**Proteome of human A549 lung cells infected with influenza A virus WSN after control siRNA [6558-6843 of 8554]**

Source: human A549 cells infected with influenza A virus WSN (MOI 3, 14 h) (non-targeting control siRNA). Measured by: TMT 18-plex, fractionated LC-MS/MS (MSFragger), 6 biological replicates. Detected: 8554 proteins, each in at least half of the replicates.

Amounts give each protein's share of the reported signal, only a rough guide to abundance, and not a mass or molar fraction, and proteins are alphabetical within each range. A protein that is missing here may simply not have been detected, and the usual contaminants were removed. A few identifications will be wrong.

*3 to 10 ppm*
APOBEC1 complementation factor (A1CF) [Q9NQ94]; (Lyso)-N-acylphosphatidylethanolamine lipase (ABHD4) [Q8TB40]; Acylphosphatase-1 (ACYP1) [P07311]; Adenylate cyclase type 6 (ADCY6) [O43306]; Adenylosuccinate synthetase isozyme 1 (ADSS1) [Q8N142]; LIM domain-containing protein ajuba (AJUBA) [Q96IF1]; UDP-N-acetylglucosamine transferase subunit ALG14 (ALG14) [Q96F25]; Alpha-methylacyl-CoA racemase (AMACR) [Q9UHK6]; Probable imidazolonepropionase (AMDHD1) [Q96NU7]; Ankyrin repeat domain-containing protein 13A (ANKRD13A) [Q8IZ07]; Ankyrin repeat domain-containing protein 54 (ANKRD54) [Q6NXT1]; Ankyrin repeat and SAM domain-containing protein 3 (ANKS3) [Q6ZW76]; AP-3 complex subunit mu-2 (AP3M2) [P53677]; Arf-GAP with Rho-GAP domain, ANK repeat and PH domain-containing protein 3 (ARAP3) [Q8WWN8]; Rho GTPase-activating protein 42 (ARHGAP42) [A6NI28]; Histone-lysine N-methyltransferase ASH1L (ASH1L) [Q9NR48]; Abnormal spindle-like microcephaly-associated protein (ASPM) [Q8IZT6]; Polyamine-transporting ATPase 13A2 (ATP13A2) [Q9NQ11]; Beta-1,4 N-acetylgalactosaminyltransferase 1 (B4GALNT1) [Q00973]; BET1-like protein (BET1L) [Q9NYM9]; Class E basic helix-loop-helix protein 40 (BHLHE40) [O14503]; Protein bicaudal D homolog 1 (BICD1) [Q96G01]; Bridge-like lipid transfer protein family member 1 (BLTP1) [Q2LD37]; Basic helix-loop-helix ARNT-like protein 1 (BMAL1) [O00327]; Bone morphogenetic protein 1 (BMP1) [P13497]; Lys-63-specific deubiquitinase BRCC36 (BRCC3) [P46736]; BTB/POZ domain-containing protein 8 (BTBD8) [Q5XKL5]; UPF0688 protein C1orf174 (C1orf174) [Q8IYL3]; CDK5 and ABL1 enzyme substrate 1 (CABLES1) [Q8TDN4]; CDK2-associated and cullin domain-containing protein 1 (CACUL1) [Q86Y37].
Calmodulin-lysine N-methyltransferase (CAMKMT) [Q7Z624]; N-acetylneuraminate (7)9-O-acetyltransferase (CASD1) [Q96PB1]; Coiled-coil and C2 domain-containing protein 2A (CC2D2A) [Q9P2K1]; Centrosomal protein CCDC61 (CCDC61) [Q9Y6R9]; G1/S-specific cyclin-E1 (CCNE1) [P24864]; CD320 antigen (CD320) [Q9NPF0]; CD70 antigen (CD70) [P32970]; Ubiquitin-conjugating enzyme E2 R1 (CDC34) [P49427]; Cyclin-dependent kinase 17 (CDK17) [Q00537]; Cyclin-dependent kinase 19 (CDK19) [Q9BWU1]; Cell adhesion molecule CEACAM1 (CEACAM1) [P13688]; Centromere protein T (CENPT) [Q96BT3]; Centrosomal protein of 76 kDa (CEP76) [Q8TAP6]; Centrosomal protein of 89 kDa (CEP89) [Q96ST8]; Ceramide synthase 6 (CERS6) [Q6ZMG9]; H(+)/Cl(-) exchange transporter 5 (CLCN5) [P51795]; Circadian locomoter output cycles protein kaput (CLOCK) [O15516]; Metal transporter CNNM2 (CNNM2) [Q9H8M5]; CCR4-NOT transcription complex subunit 6 (CNOT6) [Q9ULM6]; CCR4-NOT transcription complex subunit 8 (CNOT8) [Q9UFF9]; Coronin-1A (CORO1A) [P31146]; Copine-4 (CPNE4) [Q96A23]; Cyclic AMP-responsive element-binding protein 1 (CREB1) [P16220]; CREB-regulated transcription coactivator 2 (CRTC2) [Q53ET0]; Beta/gamma crystallin domain-containing protein 1 (CRYBG1) [Q9Y4K1]; Di-N-acetylchitobiase (CTBS) [Q01459]; CBP80/20-dependent translation initiation factor (CTIF) [O43310]; Cytochrome P450 27C1 (CYP27C1) [Q4G0S4]; Disabled homolog 2-interacting protein (DAB2IP) [Q5VWQ8]; Deoxycytidylate deaminase (DCTD) [P32321].
Phospholipase DDHD1 (DDHD1) [Q8NEL9]; Probable ATP-dependent RNA helicase DDX59 (DDX59) [Q5T1V6]; Diacylglycerol O-acyltransferase 1 (DGAT1) [O75907]; DnaJ homolog subfamily B member 2 (DNAJB2) [P25686]; DnaJ homolog subfamily C member 12 (DNAJC12) [Q9UKB3]; Deoxyribonuclease-1-like 1 (DNASE1L1) [P49184]; Diphthine methyl ester synthase (DPH5) [Q9H2P9]; Denticleless protein homolog (DTL) [Q9NZJ0]; Glutamate-rich protein 1 (ERICH1) [Q86X53]; N-acetyltransferase ESCO1 (ESCO1) [Q5FWF5]; Separin (ESPL1) [Q14674]; Ewing's tumor-associated antigen 1 (ETAA1) [Q9NY74]; 40-kDa huntingtin-associated protein (F8A1) [P23610]; Protein FAM210B, mitochondrial (FAM210B) [Q96KR6]; F-box DNA helicase 1 (FBH1) [Q8NFZ0]; F-box/LRR-repeat protein 19 (FBXL19) [Q6PCT2]; F-box/LRR-repeat protein 6 (FBXL6) [Q8N531]; F-box/SPRY domain-containing protein 1 (FBXO45) [P0C2W1]; IgGFc-binding protein (FCGBP) [Q9Y6R7]; F-BAR and double SH3 domains protein 2 (FCHSD2) [O94868]; Fidgetin-like protein 1 (FIGNL1) [Q6PIW4]; Protein farnesyltransferase subunit beta (FNTB) [P49356]; Protein c-Fos (FOS) [P01100]; Fos-related antigen 1 (FOSL1) [P15407]; Forkhead box protein P1 (FOXP1) [Q9H334]; FERM domain-containing protein 4A (FRMD4A) [Q9P2Q2]; Polypeptide N-acetylgalactosaminyltransferase 12 (GALNT12) [Q8IXK2]; Polypeptide N-acetylgalactosaminyltransferase 6 (GALNT6) [Q8NCL4]; Gem-associated protein 7 (GEMIN7) [Q9H840]; Guanine nucleotide-binding protein subunit beta-like protein 1 (GNB1L) [Q9BYB4].
Guanine nucleotide-binding protein G(I)/G(S)/G(O) subunit gamma-11 (GNG11) [P61952]; Golgin subfamily A member 7B (GOLGA7B) [Q2TAP0]; Glypican-6 (GPC6) [Q9Y625]; GPN-loop GTPase 3 (GPN3) [Q9UHW5]; General transcription factor IIH subunit 5 (GTF2H5) [Q6ZYL4]; G2 and S phase-expressed protein 1 (GTSE1) [Q9NYZ3]; Very-long-chain (3R)-3-hydroxyacyl-CoA dehydratase 1 (HACD1) [B0YJ81]; 2-Hydroxyacid oxidase 1 (HAO1) [Q9UJM8]; Histone deacetylase 4 (HDAC4) [P56524]; E3 ubiquitin-protein ligase HECW1 (HECW1) [Q76N89]; Helicase POLQ-like (HELQ) [Q8TDG4]; Heparan-alpha-glucosaminide N-acetyltransferase (HGSNAT) [Q68CP4]; Protein Hook homolog 2 (HOOK2) [Q96ED9]; Interferon-induced protein with tetratricopeptide repeats 3 (IFIT3) [O14879]; Inhibitor of growth protein 5 (ING5) [Q8WYH8]; SOSS complex subunit C (INIP) [Q9NRY2]; Inositol polyphosphate-4-phosphatase type I A (INPP4A) [Q96PE3]; Inositol-tetrakisphosphate 1-kinase (ITPK1) [Q13572]; Protein Jade-1 (JADE1) [Q6IE81]; Calcium-activated potassium channel subunit alpha-1 (KCNMA1) [Q12791]; BTB/POZ domain-containing protein KCTD1 (KCTD1) [Q719H9]; BTB/POZ domain-containing adapter for CUL3-mediated RhoA degradation protein 3 (KCTD10) [Q9H3F6]; Lysine-specific demethylase 3A (KDM3A) [Q9Y4C1]; Lysine-specific demethylase 4A (KDM4A) [O75164]; Bifunctional peptidase and arginyl-hydroxylase JMJD5 (KDM8) [Q8N371]; KH domain-containing, RNA-binding, signal transduction-associated protein 3 (KHDRBS3) [O75525]; UPF0606 protein KIAA1549 (KIAA1549) [Q9HCM3]; Kinesin-like protein KIF18A (KIF18A) [Q8NI77]; Krueppel-like factor 16 (KLF16) [Q9BXK1]; Kelch-like protein 11 (KLHL11) [Q9NVR0].
Kelch-like protein 18 (KLHL18) [O94889]; EKC/KEOPS complex subunit LAGE3 (LAGE3) [Q14657]; Leukocyte receptor cluster member 1 (LENG1) [Q96BZ8]; Galectin-related protein (LGALSL) [Q3ZCW2]; LIM domain kinase 1 (LIMK1) [P53667]; Protein lin-37 homolog (LIN37) [Q96GY3]; Lysophosphatidic acid receptor 1 (LPAR1) [Q92633]; Volume-regulated anion channel subunit LRRC8B (LRRC8B) [Q6P9F7]; Leucine-zipper-like transcriptional regulator 1 (LZTR1) [Q8N653]; Mitogen-activated protein kinase 7 (MAPK7) [Q13164]; Mitogen-activated protein kinase 9 (MAPK9) [P45984]; Myoglobin (MB) [P02144]; MAP3K12-binding inhibitory protein 1 (MBIP) [Q9NS73]; DNA helicase MCM8 (MCM8) [Q9UJA3]; Mediator of RNA polymerase II transcription subunit 19 (MED19) [A0JLT2]; Mediator of RNA polymerase II transcription subunit 21 (MED21) [Q13503]; Mediator of RNA polymerase II transcription subunit 25 (MED25) [Q71SY5]; Mediator of RNA polymerase II transcription subunit 27 (MED27) [Q6P2C8]; Mediator of RNA polymerase II transcription subunit 31 (MED31) [Q9Y3C7]; Maternal embryonic leucine zipper kinase (MELK) [Q14680]; Methyltransferase-like 26 (METTL26) [Q96S19]; Mesoderm induction early response protein 3 (MIER3) [Q7Z3K6]; Mitoguardin 1 (MIGA1) [Q8NAN2]; Mpv17-like protein (MPV17L) [Q2QL34]; Maestro heat-like repeat-containing protein family member 1 (MROH1) [Q8NDA8]; Small ribosomal subunit protein bS18m (MRPS18C) [Q9Y3D5]; Microtubule cross-linking factor 3 (MTCL3) [Q5TF21]; Metal regulatory transcription factor 1 (MTF1) [Q14872]; Metal-response element-binding transcription factor 2 (MTF2) [Q9Y483]; Arylamine N-acetyltransferase 1 (NAT1) [P18440].
Nuclear receptor coactivator 1 (NCOA1) [Q15788]; Nuclear receptor coactivator 4 (NCOA4) [Q13772]; NADH dehydrogenase [ubiquinone] 1 beta subcomplex subunit 1 (NDUFB1) [O75438]; Nebulette (NEBL) [O76041]; NFATC2-interacting protein (NFATC2IP) [Q8NCF5]; Nuclear transcription factor Y subunit alpha (NFYA) [P23511]; Normal mucosa of esophagus-specific gene 1 protein (NMES1) [Q9C002]; Nicotinamide/nicotinic acid mononucleotide adenylyltransferase 1 (NMNAT1) [Q9HAN9]; Cytosolic Fe-S cluster assembly factor NUBP1 (NUBP1) [P53384]; Nucleotide triphosphate diphosphatase NUDT15 (NUDT15) [Q9NV35]; Obscurin-like protein 1 (OBSL1) [O75147]; Overexpressed in colon carcinoma 1 protein (OCC1) [Q8TAD7]; Oxysterol-binding protein-related protein 6 (OSBPL6) [Q9BZF3]; Oxidation resistance protein 1 (OXR1) [Q8N573]; Palmdelphin (PALMD) [Q9NP74]; Pannexin-1 (PANX1) [Q96RD7]; Membrane progestin receptor gamma (PAQR5) [Q9NXK6]; Protein mono-ADP-ribosyltransferase PARP16 (PARP16) [Q8N5Y8]; Pterin-4-alpha-carbinolamine dehydratase 2 (PCBD2) [Q9H0N5]; Protocadherin alpha-10 (PCDHA10) [Q9Y5I2]; p53 and DNA damage-regulated protein 1 (PDRG1) [Q9NUG6]; Peroxisome biogenesis factor 2 (PEX2) [P28328]; Peroxisomal targeting signal 1 receptor (PEX5) [P50542]; GPI-N-acetylgalactosamine transferase PGAP4 (PGAP4) [Q9BRR3]; Glucosaminyl-phosphatidylinositol-acyltransferase PIGW (PIGW) [Q7Z7B1]; Phosphatidylinositol 4,5-bisphosphate 3-kinase catalytic subunit alpha isoform (PIK3CA) [P42336]; PITH domain-containing protein 1 (PITHD1) [Q9GZP4]; 1-phosphatidylinositol 4,5-bisphosphate phosphodiesterase delta-1 (PLCD1) [P51178]; Pleckstrin homology domain-containing family F member 1 (PLEKHF1) [Q96S99]; Polyamine-modulated factor 1-binding protein 1 (PMFBP1) [Q8TBY8].
POC1 centriolar protein homolog B (POC1B) [Q8TC44]; DNA-directed RNA polymerase III subunit RPC8 (POLR3H) [Q9Y535]; Proteasome maturation protein (POMP) [Q9Y244]; Protein O-mannosyl-transferase 2 (POMT2) [Q9UKY4]; Apoptosis-stimulating of p53 protein 1 (PPP1R13B) [Q96KQ4]; Protein phosphatase 1 regulatory subunit 3D (PPP1R3D) [O95685]; Serine/threonine-protein phosphatase 2A regulatory subunit B'' subunit gamma (PPP2R3C) [Q969Q6]; Prickle-like protein 2 (PRICKLE2) [Q7Z3G6]; 5'-AMP-activated protein kinase catalytic subunit alpha-2 (PRKAA2) [P54646]; Serine/threonine-protein kinase D1 (PRKD1) [Q15139]; Protein-tyrosine kinase 2-beta (PTK2B) [Q14289]; Inactive tyrosine-protein kinase 7 (PTK7) [Q13308]; PX domain-containing protein 1 (PXDC1) [Q5TGL8]; PX domain-containing protein kinase-like protein (PXK) [Q7Z7A4]; Sulfhydryl oxidase 1 (QSOX1) [O00391]; Ras-related protein Rab-3A (RAB3A) [P20336]; Cell cycle checkpoint protein RAD17 (RAD17) [O75943]; RAD51-associated protein 1 (RAD51AP1) [Q96B01]; DNA repair protein RAD51 homolog 2 (RAD51B) [O15315]; Ras-related protein Rap-2c (RAP2C) [Q9Y3L5]; Ras association domain-containing protein 7 (RASSF7) [Q02833]; Ras association domain-containing protein 8 (RASSF8) [Q8NHQ8]; Regulator of G-protein signaling 10 (RGS10) [O43665]; Antiviral innate immune response receptor RIG-I (RIGI) [O95786]; Ribonuclease H2 subunit C (RNASEH2C) [Q8TDP1]; Rho-related GTP-binding protein RhoE (RND3) [P61587]; E3 ubiquitin-protein ligase RNF220 (RNF220) [Q5VTB9]; Ribonuclease P protein subunit p21 (RPP21) [Q9H633]; Radical S-adenosyl methionine domain-containing protein 1, mitochondrial (RSAD1) [Q9HA92]; RWD domain-containing protein 1 (RWDD1) [Q9H446].
Histone deacetylase complex subunit SAP30 (SAP30) [O75446]; Histone deacetylase complex subunit SAP30L (SAP30L) [Q9HAJ7]; Specifically androgen-regulated gene protein (SARG) [Q9BW04]; Selenoprotein F (SELENOF) [O60613]; Sentrin-specific protease 6 (SENP6) [Q9GZR1]; O-phosphoseryl-tRNA(Sec) selenium transferase (SEPSECS) [Q9HD40]; Histone-lysine N-methyltransferase SETD1B (SETD1B) [Q9UPS6]; Epsilon-sarcoglycan (SGCE) [O43556]; Small glutamine-rich tetratricopeptide repeat-containing protein beta (SGTB) [Q96EQ0]; SH3 and PX domain-containing protein 2A (SH3PXD2A) [Q5TCZ1]; SID1 transmembrane family member 2 (SIDT2) [Q8NBJ9]; Signal-induced proliferation-associated 1-like protein 2 (SIPA1L2) [Q9P2F8]; Histone RNA hairpin-binding protein (SLBP) [Q14493]; Natural resistance-associated macrophage protein 2 (SLC11A2) [P49281]; Monocarboxylate transporter 6 (SLC16A5) [O15375]; Brain mitochondrial carrier protein 1 (SLC25A14) [O95258]; Adenosine 3'-phospho 5'-phosphosulfate transporter 2 (SLC35B3) [Q9H1N7]; Solute carrier family 41 member 1 (SLC41A1) [Q8IVJ1]; SMC5-SMC6 complex localization factor protein 2 (SLF2) [Q8IX21]; Nonsense-mediated mRNA decay factor SMG7 (SMG7) [Q92540]; Small integral membrane protein 20 (SMIM20) [Q8N5G0]; E3 ubiquitin-protein ligase SMURF1 (SMURF1) [Q9HCE7]; Synaptosomal-associated protein 47 (SNAP47) [Q5SQN1]; Sorting nexin-18 (SNX18) [Q96RF0]; Sphingosine kinase 2 (SPHK2) [Q9NRA0]; Spindle and centriole-associated protein 1 (SPICE1) [Q8N0Z3]; Protein sprouty homolog 4 (SPRY4) [Q9C004]; Steroid receptor RNA activator 1 (SRA1) [Q9HD15]; Protein phosphatase Slingshot homolog 2 (SSH2) [Q76I76]; Pre-mRNA-splicing factor SYF2 (SYF2) [O95926].
TGF-beta-activated kinase 1 and MAP3K7-binding protein 2 (TAB2) [Q9NYJ8]; Threonine aspartase 1 (TASP1) [Q9H6P5]; Transforming growth factor beta regulator 1 (TBRG1) [Q3YBR2]; Transcription elongation factor A protein-like 3 (TCEAL3) [Q969E4]; Tubulin epsilon and delta complex protein 1 (TEDC1) [Q86SX3]; Thiamine-triphosphatase (THTPA) [Q9BU02]; Tigger transposable element-derived protein 2 (TIGD2) [Q4W5G0]; Mitochondrial import inner membrane translocase subunit Tim23 (TIMM23) [O14925]; Delta(14)-sterol reductase TM7SF2 (TM7SF2) [O76062]; Transmembrane and coiled-coil domain-containing protein 3 (TMCO3) [Q6UWJ1]; Transmembrane and coiled-coil domain-containing protein 6 (TMCO6) [Q96DC7]; Transmembrane protein 186 (TMEM186) [Q96B77]; Transmembrane protein 41B (TMEM41B) [Q5BJD5]; Transmembrane protein 59 (TMEM59) [Q9BXS4]; Mechanosensitive cation channel TMEM63A (TMEM63A) [O94886]; Meckelin (TMEM67) [Q5HYA8]; Transmembrane protein 9B (TMEM9B) [Q9NQ34]; Transmembrane protein with metallophosphoesterase domain (TMPPE) [Q6ZT21]; Activated CDC42 kinase 1 (TNK2) [Q07912]; TNF receptor-associated factor 4 (TRAF4) [Q9BUZ4]; Trafficking protein particle complex subunit 6A (TRAPPC6A) [O75865]; Tripartite motif-containing protein 5 (TRIM5) [Q9C035]; Gamma-tubulin complex component 6 (TUBGCP6) [Q96RT7]; E3 ubiquitin-protein ligase UBR3 (UBR3) [Q6ZT12]; UBX domain-containing protein 6 (UBXN6) [Q9BZV1]; UBX domain-containing protein 8 (UBXN8) [O00124]; UL16-binding protein 1 (ULBP1) [Q9BZM6]; GATOR2 complex protein WDR24 (WDR24) [Q96S15]; tRNA (34-2'-O)-methyltransferase regulator WDR6 (WDR6) [Q9NNW5]; WD repeat, SAM and U-box domain-containing protein 1 (WDSUB1) [Q8N9V3].
Protein wntless homolog (WLS) [Q5T9L3]; Xylosyltransferase 2 (XYLT2) [Q9H1B5]; Zinc finger and BTB domain-containing protein 48 (ZBTB48) [P10074]; Zinc finger CCCH domain-containing protein 3 (ZC3H3) [Q8IXZ2]; AN1-type zinc finger protein 1 (ZFAND1) [Q8TCF1]; Zinc finger FYVE domain-containing protein 1 (ZFYVE1) [Q9HBF4]; Abscission/NoCut checkpoint regulator (ZFYVE19) [Q96K21]; Zinc finger protein with KRAB and SCAN domains 1 (ZKSCAN1) [P17029]; Zinc finger protein 106 (ZNF106) [Q9H2Y7]; Zinc finger protein 195 (ZNF195) [O14628]; Zinc finger protein 260 (ZNF260) [Q3ZCT1]; Zinc finger protein 483 (ZNF483) [Q8TF39]; Zinc finger protein 511 (ZNF511) [Q8NB15]; Zinc finger protein 646 (ZNF646) [O15015]; Zinc finger protein 770 (ZNF770) [Q6IQ21]; Zinc finger and SCAN domain-containing protein 12 (ZSCAN12) [O43309].